# Sus scrofa CDK7, Cyclin-dependent kinase 7

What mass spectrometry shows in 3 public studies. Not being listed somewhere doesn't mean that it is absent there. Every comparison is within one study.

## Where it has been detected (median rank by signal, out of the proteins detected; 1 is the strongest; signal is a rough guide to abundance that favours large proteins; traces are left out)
proximal colon  no. 1500 of 3500 (1 study)
granulosa cells  no. 1600 of 3100 (1 study)
pancreatic ductal organoids  no. 3600 of 8300 (1 study)